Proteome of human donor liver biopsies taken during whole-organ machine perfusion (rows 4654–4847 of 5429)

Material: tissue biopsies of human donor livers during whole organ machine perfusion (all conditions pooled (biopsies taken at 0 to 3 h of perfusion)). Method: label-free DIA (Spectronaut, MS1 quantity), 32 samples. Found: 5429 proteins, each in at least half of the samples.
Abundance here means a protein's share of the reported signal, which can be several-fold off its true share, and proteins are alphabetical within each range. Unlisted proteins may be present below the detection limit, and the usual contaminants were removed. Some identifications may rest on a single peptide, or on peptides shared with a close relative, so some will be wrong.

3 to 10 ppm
AACS (Acetoacetyl-CoA synthetase); ACP6 (Lysophosphatidic acid phosphatase type 6); AKAP8L (A-kinase anchor protein 8-like); APOA2 (Apolipoprotein A-II); ARHGEF40 (Rho guanine nucleotide exchange factor 40); B4GALT7 (Beta-1,4-galactosyltransferase 7); BASP1 (Brain acid soluble protein 1); BCR (Breakpoint cluster region protein).
BYSL (Bystin); CA3 (Carbonic anhydrase 3); CALM1/CALM2/CALM3 (Calmodulin-1); CASP8 (Caspase-8); CBLB (E3 ubiquitin-protein ligase CBL-B); CD84 (SLAM family member 5); CEBPD (CCAAT/enhancer-binding protein delta); CLDN23 (Claudin-23).
CLEC16A (Protein CLEC16A); CMA1 (Chymase); CMTR1 (Cap-specific mRNA (nucleoside-2'-O-)-methyltransferase 1); CPA3 (Mast cell carboxypeptidase A); CPEB2 (Cytoplasmic polyadenylation element-binding protein 2); CPN1 (Carboxypeptidase N catalytic chain); CSTF1 (Cleavage stimulation factor subunit 1); CYFIP2 (Cytoplasmic FMR1-interacting protein 2).
DDB2 (DNA damage-binding protein 2); DDX27 (Probable ATP-dependent RNA helicase DDX27); DDX3Y (ATP-dependent RNA helicase DDX3Y); DDX54 (ATP-dependent RNA helicase DDX54); DUT (Deoxyuridine 5'-triphosphate nucleotidohydrolase, mitochondrial); EFL1 (Elongation factor-like GTPase 1); EPB41L4B (Band 4.1-like protein 4B); EPHB4 (Ephrin type-B receptor 4).
ERCC2 (General transcription and DNA repair factor IIH helicase subunit XPD); ERCC3 (General transcription and DNA repair factor IIH helicase/translocase subunit XPB); FBLN5 (Fibulin-5); FBXL8 (F-box/LRR-repeat protein 8); FHIP1B (FHF complex subunit HOOK-interacting protein 1B); FHOD1 (FH1/FH2 domain-containing protein 1); FICD (Protein adenylyltransferase FICD); FMOD (Fibromodulin).
FPGT (Fucose-1-phosphate guanylyltransferase); GBP5 (Guanylate-binding protein 5); GDPGP1 (GDP-D-glucose phosphorylase 1); GMFG (Glia maturation factor gamma); GPC1 (Glypican-1); GPX7 (Glutathione peroxidase 7); GSK3A (Glycogen synthase kinase-3 alpha); GTF3C5 (General transcription factor 3C polypeptide 5).
GTPBP4 (GTP-binding protein 4); GZF1 (GDNF-inducible zinc finger protein 1); GZMH (Granzyme H); H3C15 (Histone H3.2); HEATR1 (HEAT repeat-containing protein 1); HEATR5B (HEAT repeat-containing protein 5B); HFE (Hereditary hemochromatosis protein); HIRA (Protein HIRA).
HMBS (Porphobilinogen deaminase); INTS2 (Integrator complex subunit 2); IPO8 (Importin-8); IRAK4 (Interleukin-1 receptor-associated kinase 4); ITGA2 (Integrin alpha-2); ITGA2B (Integrin alpha-IIb); ITGAX (Integrin alpha-X); KDELR2 (ER lumen protein-retaining receptor 2).
KIF15 (Kinesin-like protein KIF15); LEPROT (Leptin receptor gene-related protein); LGALS9B/LGALS9C (Galectin-9B); LIAS (Lipoyl synthase, mitochondrial); LILRB2 (Leukocyte immunoglobulin-like receptor subfamily B member 2); LMCD1 (LIM and cysteine-rich domains protein 1); LPIN1 (Phosphatidate phosphatase LPIN1); LRCH3 (DISP complex protein LRCH3).
MCAM (Cell surface glycoprotein MUC18); MICU3 (Calcium uptake protein 3, mitochondrial); MINK1 (Misshapen-like kinase 1); MMP24OS (Protein MMP24OS); MMRN2 (Multimerin-2); MOB3A (MOB kinase activator 3A); MORF4L1 (Mortality factor 4-like protein 1); MRC2 (C-type mannose receptor 2).
MT1E (Metallothionein-1E); MTFR1 (Mitochondrial fission regulator 1); MYH8 (Myosin-8); NAA30 (N-alpha-acetyltransferase 30); NBEAL1 (Neurobeachin-like protein 1); NCAPD3 (Condensin-2 complex subunit D3); NHLRC3 (NHL repeat-containing protein 3); NOC3L (Nucleolar complex protein 3 homolog).
NOP9 (Nucleolar protein 9); NOTCH2 (Neurogenic locus notch homolog protein 2); NUP188 (Nucleoporin NUP188); P4HA2 (Prolyl 4-hydroxylase subunit alpha-2); PARP16 (Protein mono-ADP-ribosyltransferase PARP16); PDCD11 (Protein RRP5 homolog); PEX13 (Peroxisomal membrane protein PEX13); PI4K2B (Phosphatidylinositol 4-kinase type 2-beta).
PICK1 (PRKCA-binding protein); PIEZO1 (Piezo-type mechanosensitive ion channel component 1); PIGR (Polymeric immunoglobulin receptor); PLSCR3 (Phospholipid scramblase 3); PLSCR4 (Phospholipid scramblase 4); POP1 (Ribonucleases P/MRP protein subunit POP1); POSTN (Periostin); PPP1R18 (Phostensin).
PRKD2 (Serine/threonine-protein kinase D2); PTBP2 (Polypyrimidine tract-binding protein 2); PTPRK (Receptor-type tyrosine-protein phosphatase kappa); RAB20 (Ras-related protein Rab-20); RASA2 (Ras GTPase-activating protein 2); RBCK1 (RanBP-type and C3HC4-type zinc finger-containing protein 1); RBM15 (RNA-binding protein 15); RGL1 (Ral guanine nucleotide dissociation stimulator-like 1).
RNF123 (E3 ubiquitin-protein ligase RNF123); RNF170 (E3 ubiquitin-protein ligase RNF170); RPTOR (Regulatory-associated protein of mTOR); RPUSD2 (Pseudouridylate synthase RPUSD2); RTP3 (Receptor-transporting protein 3); SFN (14-3-3 protein sigma); SH3BP1 (SH3 domain-binding protein 1); SIRPA (Tyrosine-protein phosphatase non-receptor type substrate 1).
SLC1A5 (Neutral amino acid transporter B(0)); SLC30A10 (Calcium/manganese antiporter SLC30A10); SLC38A9 (Neutral amino acid transporter 9); SLC9B2 (Sodium/hydrogen exchanger 9B2); SMARCE1 (SWI/SNF-related matrix-associated actin-dependent regulator of chromatin subfamily E member 1); SMDT1 (Essential MCU regulator, mitochondrial); SMOC1 (SPARC-related modular calcium-binding protein 1); SNX8 (Sorting nexin-8).
SRCIN1 (SRC kinase signaling inhibitor 1); SRI (Sorcin); SRP19 (Signal recognition particle 19 kDa protein); SSU72 (RNA polymerase II subunit A C-terminal domain phosphatase SSU72); STARD4 (StAR-related lipid transfer protein 4); SUGP2 (SURP and G-patch domain-containing protein 2); SUN1 (SUN domain-containing protein 1); TAF4 (Transcription initiation factor TFIID subunit 4).
TAMM41 (Phosphatidate cytidylyltransferase, mitochondrial); TBC1D10A (TBC1 domain family member 10A); TGFB1I1 (Transforming growth factor beta-1-induced transcript 1 protein); TIMM10B (Mitochondrial import inner membrane translocase subunit Tim10 B); TMA16 (Translation machinery-associated protein 16); TMEM164 (Transmembrane protein 164); TOM1L2 (TOM1-like protein 2); TOMM40L (Mitochondrial import receptor subunit TOM40B).
TPD52 (Tumor protein D52); TRIM4 (E3 ubiquitin-protein ligase TRIM4); TSPAN15 (Tetraspanin-15); TXNDC9 (Thioredoxin domain-containing protein 9); UBE4B (Ubiquitin conjugation factor E4 B); UBR5 (E3 ubiquitin-protein ligase UBR5); ULK3 (Serine/threonine-protein kinase ULK3); USP33 (Ubiquitin carboxyl-terminal hydrolase 33).
VIRMA (Protein virilizer homolog); WARS2 (Tryptophan--tRNA ligase, mitochondrial); WDR55 (WD repeat-containing protein 55); YME1L1 (ATP-dependent zinc metalloprotease YME1L1).

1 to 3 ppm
AAK1 (AP2-associated protein kinase 1); ACE (Angiotensin-converting enzyme); BMP2K (BMP-2-inducible protein kinase); CSAD (Cysteine sulfinic acid decarboxylase); CTNNA3 (Catenin alpha-3); DFFA (DNA fragmentation factor subunit alpha); DIP2A (Disco-interacting protein 2 homolog A); EMC4 (ER membrane protein complex subunit 4).
GLE1 (mRNA export factor GLE1); GPKOW (G-patch domain and KOW motifs-containing protein); IVNS1ABP (Influenza virus NS1A-binding protein); JPT2 (Jupiter microtubule associated homolog 2); LARP1B (La-related protein 1B); MAGED2 (Melanoma-associated antigen D2); MAK (Serine/threonine-protein kinase MAK); MAP4K4 (Mitogen-activated protein kinase kinase kinase kinase 4).
MMP8 (Neutrophil collagenase); MTFP1 (Mitochondrial fission process protein 1); NCALD (Neurocalcin-delta); NUP62 (Nuclear pore glycoprotein p62); OR5M10/OR5M1 (Olfactory receptor 5M10); PFKP (ATP-dependent 6-phosphofructokinase, platelet type); RCN2 (Reticulocalbin-2); RRP1 (Ribosomal RNA processing protein 1 homolog A).
RRS1 (Ribosome biogenesis regulatory protein homolog); SDCBP (Syntenin-1); SERINC3 (Serine incorporator 3); SGCD (Delta-sarcoglycan); SLC44A2 (Choline transporter-like protein 2); SPG21 (Maspardin); TAB1 (TGF-beta-activated kinase 1 and MAP3K7-binding protein 1); TBL3 (Transducin beta-like protein 3).
TMEM126B (Complex I assembly factor TMEM126B, mitochondrial); TMEM179B (Transmembrane protein 179B); TMEM208 (Transmembrane protein 208); TOR2A (Torsin-2A); TUBGCP3 (Gamma-tubulin complex component 3); VPS33A (Vacuolar protein sorting-associated protein 33A).